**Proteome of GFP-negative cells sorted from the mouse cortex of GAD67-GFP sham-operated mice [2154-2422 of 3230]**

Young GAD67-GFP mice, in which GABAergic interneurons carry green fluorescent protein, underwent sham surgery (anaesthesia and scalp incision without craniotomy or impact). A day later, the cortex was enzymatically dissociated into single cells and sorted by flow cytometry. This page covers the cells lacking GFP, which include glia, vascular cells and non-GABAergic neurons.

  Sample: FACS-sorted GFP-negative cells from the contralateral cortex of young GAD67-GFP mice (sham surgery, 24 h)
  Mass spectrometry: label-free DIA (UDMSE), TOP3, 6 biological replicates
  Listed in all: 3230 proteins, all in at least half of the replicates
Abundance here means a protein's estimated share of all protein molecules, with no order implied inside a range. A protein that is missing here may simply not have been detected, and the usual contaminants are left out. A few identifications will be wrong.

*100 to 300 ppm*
symbol	accession	description
Abcb11	Q9QY30	Bile salt export pump
Aimp1	P31230	Aminoacyl tRNA synthase complex-interacting multifunctional protein 1
Aimp2	Q8R010	Aminoacyl tRNA synthase complex-interacting multifunctional protein 2
Atad1	Q9D5T0	Outer mitochondrial transmembrane helix translocase
Atp6v1c1	Q9Z1G3	V-type proton ATPase subunit C 1
Atp6v1d	P57746	V-type proton ATPase subunit D
Atxn2	O70305	Ataxin-2
Camk2a	P11798	Calcium/calmodulin-dependent protein kinase type II subunit alpha
Camk2g	Q923T9	Calcium/calmodulin-dependent protein kinase type II subunit gamma
Ccdc175	E9PVB3	Coiled-coil domain-containing protein 175
Cog1	Q9Z160	Conserved oligomeric Golgi complex subunit 1
Cpsf2	O35218	Cleavage and polyadenylation specificity factor subunit 2
Crkl	P47941	Crk-like protein
Cyp51a1	Q8K0C4	Lanosterol 14-alpha demethylase
Dcakd	Q8BHC4	Dephospho-CoA kinase domain-containing protein
Ddx42	Q810A7	ATP-dependent RNA helicase DDX42
Des	P31001	Desmin
Dhrs4	Q99LB2	Dehydrogenase/reductase SDR family member 4
Dock5	B2RY04	Dedicator of cytokinesis protein 5
Eml5	Q8BQM8	Echinoderm microtubule-associated protein-like 5
Engase	Q8BX80	Cytosolic endo-beta-N-acetylglucosaminidase
Eno3	P21550	Beta-enolase
Ermn	Q5EBJ4	Ermin
Erp44	Q9D1Q6	Endoplasmic reticulum resident protein 44
Fech	P22315	Ferrochelatase, mitochondrial
Flii	Q9JJ28	Protein flightless-1 homolog
Galc	P54818	Galactocerebrosidase
Galk1	Q9R0N0	Galactokinase
Gbp3	Q61107	Guanylate-binding protein 3
Git2	Q9JLQ2	ARF GTPase-activating protein GIT2
Glb1	P23780	Beta-galactosidase
Gnb3	Q61011	Guanine nucleotide-binding protein G(I)/G(S)/G(T) subunit beta-3
Gtf2a1	Q99PM3	Transcription initiation factor IIA subunit 1
Hivep1	Q03172	Zinc finger protein 40
Hspg2	Q05793	Basement membrane-specific heparan sulfate proteoglycan core protein
Kars1	Q99MN1	Lysine--tRNA ligase
Larp7	Q05CL8	La-related protein 7
Me1	P06801	NADP-dependent malic enzyme
Mki67	E9PVX6	Proliferation marker protein Ki-67
Mycbpap	Q5SUV2	MYCBP-associated protein
Myo1b	P46735	Unconventional myosin-Ib
Nbeal2	Q6ZQA0	Neurobeachin-like protein 2
Nckap1	P28660	Nck-associated protein 1
Ncstn	P57716	Nicastrin
Ndufv3	Q8BK30	NADH dehydrogenase [ubiquinone] flavoprotein 3, mitochondrial
Nelfb	Q8C4Y3	Negative elongation factor B
Nmral1	Q8K2T1	NmrA-like family domain-containing protein 1
Nup160	Q9Z0W3	Nuclear pore complex protein Nup160
Nup85	Q8R480	Nuclear pore complex protein Nup85
Osgep	Q8BWU5	tRNA N6-adenosine threonylcarbamoyltransferase
Pakap	O54931	PALM2-AKAP2 fusion protein
Parg	O88622	Poly(ADP-ribose) glycohydrolase
Polk	Q9QUG2	DNA polymerase kappa
Polr2c	P97760	DNA-directed RNA polymerase II subunit RPB3
Ppme1	Q8BVQ5	Protein phosphatase methylesterase 1
Ppp1r21	Q3TDD9	Protein phosphatase 1 regulatory subunit 21
Ppp1r9b	Q6R891	Neurabin-2
Q9D937	Q9D937	Uncharacterized protein C11orf98 homolog
Rab3a	P63011	Ras-related protein Rab-3A
Rabep2	Q91WG2	Rab GTPase-binding effector protein 2
Rbm26	Q6NZN0	RNA-binding protein 26
Rbm5	Q91YE7	RNA-binding protein 5
Rheb	Q921J2	GTP-binding protein Rheb
Rhoc	Q62159	Rho-related GTP-binding protein RhoC
Rpl37	Q9D823	Large ribosomal subunit protein eL37
Sar1a	P36536	Small COPII coat GTPase SAR1A
Sh3kbp1	Q8R550	SH3 domain-containing kinase-binding protein 1
Smarcd2	Q99JR8	SWI/SNF-related matrix-associated actin-dependent regulator of chromatin subfamily D member 2
Snap23	O09044	Synaptosomal-associated protein 23
Tagln3	Q9R1Q8	Transgelin-3
Thoc6	Q5U4D9	THO complex subunit 6 homolog
Timm23	Q9WTQ8	Mitochondrial import inner membrane translocase subunit Tim23
Tuba3a	P05214	Tubulin alpha-3 chain
Uaca	Q8CGB3	Uveal autoantigen with coiled-coil domains and ankyrin repeats
Ulk4	Q3V129	Serine/threonine-protein kinase ULK4
Usp14	Q9JMA1	Ubiquitin carboxyl-terminal hydrolase 14
Usp34	Q6ZQ93	Ubiquitin carboxyl-terminal hydrolase 34
Vamp8	O70404	Vesicle-associated membrane protein 8
Vps16	Q920Q4	Vacuolar protein sorting-associated protein 16 homolog
Ylpm1	Q9R0I7	YLP motif-containing protein 1

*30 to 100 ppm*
gene name	accession	protein
Abca3	Q8R420	Phospholipid-transporting ATPase ABCA3
Acaca	Q5SWU9	Acetyl-CoA carboxylase 1
Acsf3	Q3URE1	Malonate--CoA ligase ACSF3, mitochondrial
Adap2	Q8R2V5	Arf-GAP with dual PH domain-containing protein 2
Adnp	Q9Z103	Activity-dependent neuroprotector homeobox protein
Adsl	P54822	Adenylosuccinate lyase
Akap12	Q9WTQ5	A-kinase anchor protein 12
Akap8l	Q9R0L7	A-kinase anchor protein 8-like
Alg2	Q9DBE8	Alpha-1,3/1,6-mannosyltransferase ALG2
Alg5	Q9DB25	Dolichyl-phosphate beta-glucosyltransferase
Arfgap1	Q9EPJ9	ADP-ribosylation factor GTPase-activating protein 1
Arfgef3	Q3UGY8	Brefeldin A-inhibited guanine nucleotide-exchange protein 3
Arhgef7	Q9ES28	Rho guanine nucleotide exchange factor 7
Arl3	Q9WUL7	ADP-ribosylation factor-like protein 3
Arrb1	Q8BWG8	Beta-arrestin-1
Arrb2	Q91YI4	Beta-arrestin-2
Asap1	Q9QWY8	Arf-GAP with SH3 domain, ANK repeat and PH domain-containing protein 1
Ascc3	E9PZJ8	Activating signal cointegrator 1 complex subunit 3
Atad3a	Q925I1	ATPase family AAA domain-containing protein 3A
Atp13a1	Q9EPE9	Endoplasmic reticulum transmembrane helix translocase
Atp2b2	Q9R0K7	Plasma membrane calcium-transporting ATPase 2
Atp7a	Q64430	Copper-transporting ATPase 1
Blm	O88700	RecQ-like DNA helicase BLM
Brk1	Q91VR8	Protein BRICK1
Btf3l4	Q9CQH7	Transcription factor BTF3 homolog 4
C5	P06684	Complement C5
Cap2	Q9CYT6	Adenylyl cyclase-associated protein 2
Cast	P51125	Calpastatin
Cbfb	Q08024	Core-binding factor subunit beta
Ccdc88b	Q4QRL3	Coiled-coil domain-containing protein 88B
Cdh23	Q99PF4	Cadherin-23
Cdk11b	P24788	Cyclin-dependent kinase 11B
Cep131	Q62036	Centrosomal protein of 131 kDa
Champ1	Q8K327	Chromosome alignment-maintaining phosphoprotein 1
Chd1	P40201	Chromodomain-helicase-DNA-binding protein 1
Cmtr1	Q9DBC3	Cap-specific mRNA (nucleoside-2'-O-)-methyltransferase 1
Cnot1	Q6ZQ08	CCR4-NOT transcription complex subunit 1
Copg2	Q9QXK3	Coatomer subunit gamma-2
Cops7a	Q9CZ04	COP9 signalosome complex subunit 7a
Crk	Q64010	Adapter molecule crk
Crnkl1	P63154	Crooked neck-like protein 1
Csnk2a2	O54833	Casein kinase II subunit alpha'
Cspp1	B2RX88	Centrosome and spindle pole associated protein 1
Ddrgk1	Q80WW9	DDRGK domain-containing protein 1
Dhdh	Q9DBB8	Trans-1,2-dihydrobenzene-1,2-diol dehydrogenase
Diablo	Q9JIQ3	Diablo IAP-binding mitochondrial protein
Dmap1	Q9JI44	DNA methyltransferase 1-associated protein 1
Dnajb6	O54946	DnaJ homolog subfamily B member 6
Dnajc7	Q9QYI3	DnaJ homolog subfamily C member 7
Dnmt3a	O88508	DNA (cytosine-5)-methyltransferase 3A
Dock7	Q8R1A4	Dedicator of cytokinesis protein 7
Drap1	Q9D6N5	Dr1-associated corepressor
Dysf	Q9ESD7	Dysferlin
Efhd1	Q9D4J1	EF-hand domain-containing protein D1
Elavl4	Q61701	ELAV-like protein 4
Emc7	Q9EP72	Endoplasmic reticulum membrane protein complex subunit 7
Eogt	Q8BYW9	EGF domain-specific O-linked N-acetylglucosamine transferase
Epn2	Q8CHU3	Epsin-2
Ermp1	Q3UVK0	Endoplasmic reticulum metallopeptidase 1
Exosc8	Q9D753	Exosome complex component RRP43
Fam114a2	Q8VE88	Protein FAM114A2
Fbxo2	Q80UW2	F-box only protein 2
Fen1	P39749	Flap endonuclease 1
Fmr1	P35922	Fragile X messenger ribonucleoprotein 1
Frg1	P97376	Protein FRG1
Fyttd1	Q91Z49	UAP56-interacting factor
Gak	Q99KY4	Cyclin-G-associated kinase
Gatd1	Q8BFQ8	Glutamine amidotransferase-like class 1 domain-containing protein 1
Gmpr	Q9DCZ1	GMP reductase 1
Gna13	P27601	Guanine nucleotide-binding protein subunit alpha-13
Gnpda1	O88958	Glucosamine-6-phosphate deaminase 1
Gnpda2	Q9CRC9	Glucosamine-6-phosphate deaminase 2
Gns	Q8BFR4	N-acetylglucosamine-6-sulfatase
Gsdmd	Q9D8T2	Gasdermin-D
Gtf2b	P62915	Transcription initiation factor IIB
Gusb	P12265	Beta-glucuronidase
Hars1	Q61035	Histidine--tRNA ligase, cytoplasmic
Hm13	Q9D8V0	Signal peptide peptidase
Hspa13	Q8BM72	Heat shock 70 kDa protein 13
Iars1	Q8BU30	Isoleucine--tRNA ligase, cytoplasmic
Ice1	E9Q286	Little elongation complex subunit 1
Igf2bp1	O88477	Insulin-like growth factor 2 mRNA-binding protein 1
Ilvbl	Q8BU33	2-hydroxyacyl-CoA lyase 2
Inpp5f	Q8CDA1	Phosphatidylinositide phosphatase SAC2
Irf2bp2	E9Q1P8	Interferon regulatory factor 2-binding protein 2
Itga1	Q3V3R4	Integrin alpha-1
Iws1	Q8C1D8	Protein IWS1 homolog
Jpt1	P97825	Jupiter microtubule associated homolog 1
Kctd16	Q5DTY9	BTB/POZ domain-containing protein KCTD16
Khdrbs2	Q9WU01	KH domain-containing, RNA-binding, signal transduction-associated protein 2
Kif1b	Q60575	Kinesin-like protein KIF1B
Kif27	Q7M6Z4	Kinesin-like protein KIF27
Knl1	Q66JQ7	Outer kinetochore KNL1 complex subunit KNL1
Krt18	P05784	Keratin, type I cytoskeletal 18
Lgmn	O89017	Legumain
Ltf	P08071	Lactotransferrin
Map3k12	Q60700	Mitogen-activated protein kinase kinase kinase 12
Map4k2	Q61161	Mitogen-activated protein kinase kinase kinase kinase 2
Map7d1	A2AJI0	MAP7 domain-containing protein 1
Mapk14	P47811	Mitogen-activated protein kinase 14
Mccc1	Q99MR8	Methylcrotonoyl-CoA carboxylase subunit alpha, mitochondrial
Mccc2	Q3ULD5	Methylcrotonoyl-CoA carboxylase beta chain, mitochondrial
Mcm2	P97310	DNA replication licensing factor MCM2
Mia3	Q8BI84	Transport and Golgi organization protein 1 homolog
Mpdu1	Q9R0Q9	Mannose-P-dolichol utilization defect 1 protein
Msi1	Q61474	RNA-binding protein Musashi homolog 1
Myo9a	Q8C170	Unconventional myosin-IXa
Nceh1	Q8BLF1	Neutral cholesterol ester hydrolase 1
Ndufa5	Q9CPP6	NADH dehydrogenase [ubiquinone] 1 alpha subcomplex subunit 5
Ndufaf2	Q59J78	NADH dehydrogenase [ubiquinone] 1 alpha subcomplex assembly factor 2
Nedd4	P46935	E3 ubiquitin-protein ligase NEDD4
Neu4	Q8BZL1	Sialidase-4
Nhp2	Q9CRB2	H/ACA ribonucleoprotein complex subunit 2
Niban1	Q3UW53	Protein Niban 1
Nploc4	P60670	Nuclear protein localization protein 4 homolog
Nudt2	P56380	Bis(5'-nucleosyl)-tetraphosphatase [asymmetrical]
Olig1	Q9JKN5	Oligodendrocyte transcription factor 1
Paf1	Q8K2T8	RNA polymerase II-associated factor 1 homolog
Pafah1b1	P63005	Platelet-activating factor acetylhydrolase IB subunit beta
Paxbp1	P58501	PAX3- and PAX7-binding protein 1
Pcbp4	P57724	Poly(rC)-binding protein 4
Pck2	Q8BH04	Phosphoenolpyruvate carboxykinase [GTP], mitochondrial
Pdcd10	Q8VE70	Programmed cell death protein 10
Pdhx	Q8BKZ9	Pyruvate dehydrogenase protein X component, mitochondrial
Pdlim5	Q8CI51	PDZ and LIM domain protein 5
Phldb1	Q6PDH0	Pleckstrin homology-like domain family B member 1
Phyhipl	Q8BGT8	Phytanoyl-CoA hydroxylase-interacting protein-like
Pias2	Q8C5D8	E3 SUMO-protein ligase PIAS2
Pkn1	P70268	Serine/threonine-protein kinase N1
Plbd2	Q3TCN2	Putative phospholipase B-like 2
Plod3	Q9R0E1	Multifunctional procollagen lysine hydroxylase and glycosyltransferase LH3
Plxnb3	Q9QY40	Plexin-B3
Polq	Q8CGS6	DNA polymerase theta
Ppil4	Q9CXG3	Peptidyl-prolyl cis-trans isomerase-like 4
Ppp2r1b	Q7TNP2	Serine/threonine-protein phosphatase 2A 65 kDa regulatory subunit A beta isoform
Pqbp1	Q91VJ5	Polyglutamine-binding protein 1
Preb	Q9WUQ2	Guanine nucleotide-exchange factor SEC12
Prpf4	Q9DAW6	U4/U6 small nuclear ribonucleoprotein Prp4
Rab11fip1	Q9D620	Rab11 family-interacting protein 1
Rab39b	Q8BHC1	Ras-related protein Rab-39B
Rad23a	P54726	UV excision repair protein RAD23 homolog A
Rap2c	Q8BU31	Ras-related protein Rap-2c
Rcor1	Q8CFE3	REST corepressor 1
Ribc2	Q9D4Q1	RIB43A-like with coiled-coils protein 2
Rigi	Q6Q899	Antiviral innate immune response receptor RIG-I
Rims1	Q99NE5	Regulating synaptic membrane exocytosis protein 1
Rps6ka5	Q8C050	Ribosomal protein S6 kinase alpha-5
RtcA	Q9D7H3	RNA 3'-terminal phosphate cyclase
Sash3	Q8K352	SAM and SH3 domain-containing protein 3
Scamp3	O35609	Secretory carrier-associated membrane protein 3
Sccpdh	Q8R127	Saccharopine dehydrogenase-like oxidoreductase
Selenoh	Q3UQA7	Selenoprotein H
Septin5	Q9Z2Q6	Septin-5
Setbp1	Q9Z180	SET-binding protein
Sgo2a	Q7TSY8	Shugoshin 2A
Skap2	Q3UND0	Src kinase-associated phosphoprotein 2
Slc12a9	Q99MR3	Solute carrier family 12 member 9
Slc4a4	O88343	Electrogenic sodium bicarbonate cotransporter 1
Snx18	Q91ZR2	Sorting nexin-18
Spag9	Q58A65	C-Jun-amino-terminal kinase-interacting protein 4
Ssu72	Q9CY97	RNA polymerase II subunit A C-terminal domain phosphatase SSU72
Stag2	O35638	Cohesin subunit SA-2
Stau1	Q9Z108	Double-stranded RNA-binding protein Staufen homolog 1
Stx5	Q8K1E0	Syntaxin-5
Swap70	Q6A028	Switch-associated protein 70
Syt1	P46096	Synaptotagmin-1
Tars1	Q9D0R2	Threonine--tRNA ligase 1, cytoplasmic
Tfam	P40630	Transcription factor A, mitochondrial
Tjp2	Q9Z0U1	Tight junction protein 2
Tmem33	Q9CR67	Transmembrane protein 33
Tmem43	Q9DBS1	Transmembrane protein 43
Tmx2	Q9D710	Thioredoxin-related transmembrane protein 2
Tor3a	Q9ER38	Torsin-3A
Trap1	Q9CQN1	Heat shock protein 75 kDa, mitochondrial
Trir	Q9D735	Telomerase RNA component interacting RNase
Trrap	Q80YV3	Transformation/transcription domain-associated protein
Txn2	P97493	Thioredoxin, mitochondrial
Ube2j1	Q9JJZ4	Ubiquitin-conjugating enzyme E2 J1
Ubxn1	Q922Y1	UBX domain-containing protein 1
Uchl1	Q9R0P9	Ubiquitin carboxyl-terminal hydrolase isozyme L1
Unc13b	Q9Z1N9	Protein unc-13 homolog B
Unc13c	Q8K0T7	Protein unc-13 homolog C
Uqcrh	P99028	Cytochrome b-c1 complex subunit 6, mitochondrial
Usp25	P57080	Ubiquitin carboxyl-terminal hydrolase 25
Vps26c	O35075	Vacuolar protein sorting-associated protein 26C
Wnk4	Q80UE6	Serine/threonine-protein kinase WNK4
Xrcc5	P27641	X-ray repair cross-complementing protein 5
Zfyve26	Q5DU37	Zinc finger FYVE domain-containing protein 26
Zmpste24	Q80W54	CAAX prenyl protease 1 homolog